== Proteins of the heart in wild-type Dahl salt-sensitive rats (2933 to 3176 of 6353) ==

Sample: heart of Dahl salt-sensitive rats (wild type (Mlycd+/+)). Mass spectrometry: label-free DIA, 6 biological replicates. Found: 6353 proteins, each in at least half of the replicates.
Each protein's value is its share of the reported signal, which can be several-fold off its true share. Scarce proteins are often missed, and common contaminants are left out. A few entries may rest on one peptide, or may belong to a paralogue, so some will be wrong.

gene,description,abundance (ppm),seen_in
A0A8I6GM43,Polysaccharide biosynthesis domain containing 1,10,6/6
Cdc42bpb,Serine/threonine-protein kinase MRCK beta,10,6/6
Kpna1,Importin subunit alpha-5,10,6/6
Nrbp2,Nuclear receptor binding protein 2,10,6/6
Ergic3,Endoplasmic reticulum-Golgi intermediate compartment protein,10,6/6
Stom,Stomatin,10,6/6
Ermp1,Endoplasmic reticulum metallopeptidase 1,10,6/6
Rprd1a,Regulation of nuclear pre-mRNA domain-containing protein,10,6/6
Mesd,LRP chaperone MESD,9.9,6/6
Dnm1,Dynamin-1,9.9,6/6
Alpl,"Alkaline phosphatase, tissue-nonspecific isozyme",9.9,6/6
Akap6,A-kinase anchor protein 6,9.9,6/6
Cacna2d2,Voltage-dependent calcium channel subunit alpha-2/delta-2,9.9,6/6
Trim55,Tripartite motif-containing protein 55,9.9,6/6
Stx18,Syntaxin-18,9.9,6/6
Ranbp2,RAN binding protein 2,9.9,6/6
Sf3b3,"Splicing factor 3b, subunit 3",9.9,6/6
Aldob,Fructose-bisphosphate aldolase B,9.8,6/6
Inf2,Inverted formin 2,9.8,6/6
Gcat,Glycine C-acetyltransferase,9.8,6/6
B0BNC9,Quinone oxidoreductase-like protein 2,9.8,6/6
Larp4,La ribonucleoprotein 4,9.8,6/6
Pnkd,PNKD metallo-beta-lactamase domain containing,9.8,6/6
Slc44a2,Choline transporter-like protein 2,9.8,6/6
Lrp1,Prolow-density lipoprotein receptor-related protein 1,9.8,6/6
Brd3,Bromodomain containing 3,9.8,6/6
Mrpl54,Mitochondrial ribosomal protein L54,9.8,6/6
A0A8I6ACJ3,Ig-like domain-containing protein,9.8,6/6
Chp1,Calcineurin B homologous protein 1,9.8,6/6
Rbpms2,"RNA binding protein, mRNA processing factor 2",9.8,6/6
Ik,Protein Red,9.8,6/6
Slc25a29,Mitochondrial basic amino acids transporter,9.8,6/6
Nop56,NOP56 ribonucleoprotein,9.8,6/6
Trappc4,Trafficking protein particle complex subunit 4,9.7,6/6
Polr2b,DNA-directed RNA polymerase subunit beta,9.7,6/6
Mospd1,Motile sperm domain-containing protein 1,9.7,6/6
Adcy5,Adenylate cyclase type 5,9.7,6/6
D3ZV91,trans-L-3-hydroxyproline dehydratase,9.7,6/6
Tbcd,Tubulin-specific chaperone D,9.7,6/6
Cpn2,Carboxypeptidase N subunit 2,9.7,6/6
Kif13a,Kinesin family member 13A,9.7,6/6
Phkb,Phosphorylase b kinase regulatory subunit,9.7,6/6
Zc3h18,Zinc finger CCCH domain-containing protein 18,9.7,6/6
Cd44,CD44 antigen,9.7,6/6
Hsdl1,Inactive hydroxysteroid dehydrogenase-like protein 1,9.7,6/6
Tnni1,"Troponin I, slow skeletal muscle",9.7,6/6
Ap3m1,AP-3 complex subunit mu-1,9.7,6/6
Bcl7b,BAF chromatin remodeling complex subunit BCL7B,9.7,6/6
Gpam,"Glycerol-3-phosphate acyltransferase 1, mitochondrial",9.7,6/6
Plcb3,"1-phosphatidylinositol 4,5-bisphosphate phosphodiesterase beta-3",9.6,6/6
Stx17,Syntaxin-17,9.6,6/6
Ubap2,Ubiquitin-associated protein 2,9.6,6/6
Sart1,U4/U6.U5 tri-snRNP-associated protein 1,9.6,6/6
Tle5,TLE family member 5,9.6,6/6
Mob2,MOB kinase activator 2,9.6,6/6
Ro60,"Ro60, Y RNA binding protein",9.6,6/6
Galnt2,Polypeptide N-acetylgalactosaminyltransferase,9.6,6/6
Sod3,Extracellular superoxide dismutase [Cu-Zn],9.5,6/6
Ubqln4,Ubiquilin 4,9.5,6/6
Gclc,Glutamate--cysteine ligase catalytic subunit,9.5,6/6
Mical3,F-actin monooxygenase,9.5,6/6
Map3k20,Mitogen-activated protein kinase kinase kinase 20,9.5,6/6
Add2,Beta-adducin,9.5,6/6
Hdgfl2,Hepatoma-derived growth factor-related protein 2,9.5,6/6
Dkc1,H/ACA ribonucleoprotein complex subunit DKC1,9.5,6/6
Gtpbp6,GTP binding protein 6 (putative),9.5,6/6
Gnaq,Guanine nucleotide-binding protein G(q) subunit alpha,9.5,6/6
Mmab,Metabolism of cobalamin associated B,9.5,6/6
Prrc1,Protein PRRC1,9.4,6/6
Fam131b,Protein FAM131B,9.4,6/6
Jam3,Junctional adhesion molecule C,9.4,6/6
Tmem201,Transmembrane protein 201,9.4,6/6
Nfix,Nuclear factor 1,9.4,6/6
Ppp1r11,E3 ubiquitin-protein ligase PPP1R11,9.4,6/6
Tmx3,"RCG20581, isoform CRA_a",9.4,6/6
Dnajb11,DnaJ homolog subfamily B member 11,9.4,6/6
Atp13a1,Endoplasmic reticulum transmembrane helix translocase,9.4,6/6
B0BMX3,S100 calcium binding protein A16,9.4,6/6
Bcas3,"BCAS3, microtubule associated cell migration factor",9.4,6/6
C4bpa,C4b-binding protein alpha chain,9.4,6/6
Ap1m1,AP-1 complex subunit mu-1,9.4,6/6
Golga3,Golgin A3,9.3,6/6
Man1a1,"alpha-1,2-Mannosidase",9.3,6/6
Atp9a,Phospholipid-transporting ATPase,9.3,6/6
B2RYT7,Haloacid dehalogenase-like hydrolase domain-containing protein 3,9.3,6/6
Tsn,Translin,9.3,6/6
Tollip,Toll-interacting protein,9.3,6/6
Snrpc,U1 small nuclear ribonucleoprotein C,9.3,6/6
Slc12a4,Solute carrier family 12 member 4,9.3,6/6
Smarce1,SWI/SNF-related matrix-associated actin-dependent regulator of chromatin subfamily E member 1,9.3,6/6
Ccdc93,Coiled-coil domain-containing protein 93,9.3,6/6
Tmem259,Transmembrane protein 259,9.3,6/6
Myo18b,Myosin XVIIIb,9.3,6/6
Wnk2,non-specific serine/threonine protein kinase,9.3,6/6
A0A096MKE2,PX domain-containing protein,9.3,6/6
Smim12,Small integral membrane protein 12,9.3,6/6
Cnrip1,CB1 cannabinoid receptor-interacting protein 1,9.2,6/6
Olfml1,Olfactomedin-like protein 1,9.2,5/6
Rpl39,Large ribosomal subunit protein eL39,9.2,4/6
C8b,Complement component C8 beta chain,9.2,6/6
Rbm8a,RNA-binding protein 8A,9.2,6/6
Usp47,Ubiquitin carboxyl-terminal hydrolase 47,9.2,6/6
Ubr3,E3 ubiquitin-protein ligase,9.2,6/6
Rbm15,"RCG28930, isoform CRA_b",9.2,6/6
Luc7l2,LUC7-like 2 pre-mRNA splicing factor,9.2,6/6
Rad50,DNA repair protein RAD50,9.2,6/6
Lysmd2,LysM domain containing 2,9.2,6/6
Nisch,Nischarin,9.2,6/6
Kpna6,Importin subunit alpha,9.2,6/6
Q6MG12,Uncharacterized protein C6orf136 homolog,9.2,6/6
Irgq,Immunity-related GTPase Q,9.2,6/6
Cab39l,Calcium binding protein 39-like,9.1,6/6
Nfia,Nuclear factor 1 A-type,9.1,6/6
Cnn2,Calponin,9.1,6/6
Akt1s1,AKT1 substrate 1,9.1,6/6
Pelo,Protein pelota homolog,9.1,6/6
Ppm1f,Protein phosphatase 1F,9.1,6/6
Ubfd1,Similar to D7Wsu128e protein,9.1,6/6
Hdac7,Histone deacetylase 7,9.1,6/6
Kpna3,Importin subunit alpha,9,6/6
Rbp1,Retinol-binding protein 1,9,6/6
Prkag2,Protein kinase AMP-activated non-catalytic subunit gamma 2,9,6/6
Hdgfl3,Hepatoma-derived growth factor-related protein 3,9,6/6
Ppp6r3,"Protein phosphatase 6, regulatory subunit 3",9,6/6
Mbd2,Methyl-CpG binding domain protein 2,9,6/6
Mief2,Mitochondrial elongation factor 2,9,6/6
Tomm40l,Mitochondrial import receptor subunit TOM40B,9,6/6
Mybbp1a,Myb-binding protein 1A,9,6/6
Casp3,Caspase-3,9,6/6
Rnase4,Ribonuclease 4,9,6/6
Golim4,Golgi integral membrane protein 4,9,6/6
Esyt2,Extended synaptotagmin 2,9,6/6
Niban2,Protein Niban 2,9,6/6
Diaph1,Protein diaphanous homolog 1,9,6/6
ENSRNOG00000066971,Ig-like domain-containing protein,9,6/6
Elp5,Elongator complex protein 5,8.9,6/6
Gamt,Guanidinoacetate N-methyltransferase,8.9,6/6
D3ZNZ9,Histone H2B,8.9,6/6
Map1s,Microtubule-associated protein 1S,8.9,6/6
Uaca,Uveal autoantigen with coiled-coil domains and ankyrin repeats,8.9,6/6
Q642A9,Vacuolar protein sorting-associated protein 16 homolog,8.9,6/6
Wfs1,Wolfram syndrome 1 homolog (Human),8.9,6/6
Wdr5,WD repeat-containing protein 5,8.9,6/6
Orm1,Alpha-1-acid glycoprotein,8.9,6/6
Mob4,MOB-like protein phocein,8.9,6/6
Timmdc1,"Complex I assembly factor TIMMDC1, mitochondrial",8.9,6/6
Top2b,DNA topoisomerase 2,8.8,6/6
Ifit3,Interferon-induced protein with tetratricopeptide repeats 3,8.8,6/6
A0A8I6A5Y0,Similar to RIKEN cDNA 1110059P08,8.8,6/6
Sec61a2,SEC61 translocon subunit alpha 2,8.8,6/6
Smim26,RGD1566320 (Predicted),8.8,6/6
Pfkfb2,"6-phosphofructo-2-kinase/fructose-2,6-bisphosphatase 2",8.8,6/6
Prpf6,Pre-mRNA-processing factor 6,8.8,6/6
Nudt14,Nudix (Nucleoside diphosphate linked moiety X)-type motif 14 (Predicted),8.8,6/6
Prps1,Ribose-phosphate pyrophosphokinase 1,8.8,6/6
Kras,GTPase KRas,8.8,6/6
Slc25a19,Mitochondrial thiamine pyrophosphate carrier,8.8,6/6
Itsn1,Intersectin-1,8.8,6/6
Hnrnpa0,Heterogeneous nuclear ribonucleoprotein A0,8.8,6/6
Plekhf2,Pleckstrin homology and FYVE domain containing 2,8.8,5/6
Selenof,Selenoprotein F,8.8,6/6
Sec61a1,Protein transport protein Sec61 subunit alpha isoform 1,8.7,6/6
Alas1,"5-aminolevulinate synthase, non-specific, mitochondrial",8.7,6/6
Arid1a,AT-rich interaction domain 1A,8.7,6/6
Cacna1c,Voltage-dependent L-type calcium channel subunit alpha-1C,8.7,6/6
Wdr82,WD repeat domain 82,8.7,6/6
Arfgap1,ADP-ribosylation factor GTPase-activating protein 1,8.7,6/6
Agps,"Alkyldihydroxyacetonephosphate synthase, peroxisomal",8.7,6/6
Pkd1l2,Polycystin 1 like 2,8.7,6/6
Fis1,Mitochondrial fission 1 protein,8.7,6/6
Fbln1,Fibulin-1,8.7,6/6
Ppp3r1,Calcineurin subunit B type 1,8.7,6/6
Gaa,Lysosomal alpha-glucosidase,8.7,6/6
Hsd17b12,Very-long-chain 3-oxoacyl-CoA reductase,8.7,6/6
Pxmp2,Peroxisomal membrane protein 2,8.7,6/6
Rgs7,Regulator of G-protein signaling 7,8.7,6/6
Samd9l,Sterile alpha motif domain-containing protein 9-like,8.7,6/6
Pcbp3,Poly(rC) binding protein 3,8.7,6/6
Fabp1,"Fatty acid-binding protein, liver",8.6,6/6
Cpd,Carboxypeptidase D,8.6,6/6
Phka1,"Phosphorylase b kinase regulatory subunit alpha, skeletal muscle isoform",8.6,6/6
C6,Complement component C6,8.6,6/6
Myo6,Unconventional myosin-VI,8.6,6/6
Acp2,Lysosomal acid phosphatase,8.6,6/6
Pspc1,Paraspeckle component 1,8.6,6/6
Lamtor2,"Late endosomal/lysosomal adaptor, MAPK and MTOR activator 2",8.6,6/6
Ipo9,Importin 9,8.6,6/6
Filip1,Filamin-A-interacting protein 1,8.6,6/6
Nup35,Nucleoporin NUP35,8.6,6/6
Trim50,E3 ubiquitin-protein ligase TRIM50,8.6,6/6
Igbp1,Immunoglobulin-binding protein 1,8.5,6/6
Ptprs,Receptor-type tyrosine-protein phosphatase S,8.5,6/6
Bcap29,B-cell receptor-associated protein,8.5,6/6
Aadat,"Kynurenine/alpha-aminoadipate aminotransferase, mitochondrial",8.5,6/6
Hpdl,4-hydroxyphenylpyruvate dioxygenase-like protein,8.5,6/6
Eps15,Epidermal growth factor receptor pathway substrate 15,8.5,6/6
A0A0G2K4U7,Microtubule associated scaffold protein 2,8.5,6/6
Rbfox2,RNA binding protein fox-1 homolog 2,8.5,6/6
Gga3,ADP-ribosylation factor-binding protein GGA3,8.5,6/6
Agtpbp1,tubulin-glutamate carboxypeptidase,8.5,6/6
Golga5,Golgin subfamily A member 5,8.4,6/6
Abcf3,ATP-binding cassette sub-family F member 3,8.4,6/6
F1M512,Apolipoprotein L3-like,8.4,6/6
Klkb1,Plasma kallikrein,8.4,6/6
Lyrm9,LYR motif-containing protein 9,8.4,6/6
Ttc7b,Tetratricopeptide repeat domain 7B,8.4,6/6
Arhgap17,Rho GTPase-activating protein 17,8.4,6/6
A0A8I6A456,Kinesin motor domain-containing protein,8.4,5/6
Abi3bp,ABI family member 3 binding protein,8.4,6/6
Mrpl33,"39S ribosomal protein L33, mitochondrial",8.4,6/6
Glrx,Glutaredoxin-1,8.4,6/6
Adam10,Disintegrin and metalloproteinase domain-containing protein 10,8.4,6/6
Spag7,Sperm-associated antigen 7,8.4,6/6
Trmt1,tRNA (guanine(26)-N(2))-dimethyltransferase,8.3,6/6
Rbms2,"RNA binding motif, single stranded interacting protein 2",8.3,6/6
Hmcn2,Hemicentin 2,8.3,6/6
Ubp1,Upstream binding protein 1,8.3,6/6
Dhx29,ATP-dependent RNA helicase DHX29,8.3,6/6
Nudt3,Diphosphoinositol polyphosphate phosphohydrolase 1,8.3,6/6
Septin4,Septin-4,8.3,6/6
Pdcd4,Programmed cell death protein 4,8.3,6/6
Tcerg1,Transcription elongation regulator 1,8.3,6/6
Lsm14b,LSM family member 14B,8.3,6/6
Gipc1,PDZ domain-containing protein GIPC1,8.3,6/6
Pam,Peptidylglycine alpha-amidating monooxygenase,8.3,6/6
Fxn,"Frataxin, mitochondrial",8.3,6/6
A0A0G2JW03,phosphatidate phosphatase,8.3,6/6
Shroom3,Shroom family member 3,8.3,6/6
Rbm17,Splicing factor 45,8.3,6/6
Arglu1,Arginine and glutamate-rich protein 1,8.3,5/6
Rbbp7,Histone-binding protein RBBP7,8.3,6/6
Cul3,Cullin-3,8.3,6/6
Ldlrap1,Low density lipoprotein receptor adapter protein 1,8.3,6/6
Ddx21,Nucleolar RNA helicase 2,8.3,6/6
Tubgcp6,"Tubulin, gamma complex associated protein 6",8.3,6/6
Ano10,Anoctamin,8.2,6/6
Ppp1r21,Protein phosphatase 1 regulatory subunit 21,8.2,6/6
Atxn10,Ataxin-10,8.2,6/6
Nt5c1a,"5'-nucleotidase, cytosolic IA",8.2,6/6
Rmdn3,Regulator of microtubule dynamics protein 3,8.2,6/6
Ahcyl1,S-adenosylhomocysteine hydrolase-like protein 1,8.2,6/6
B0BN19,"RAB22A, member RAS oncogene family",8.2,6/6
Xrcc6,X-ray repair cross complementing 6,8.2,6/6
Rabep1,Rab GTPase-binding effector protein 1,8.2,6/6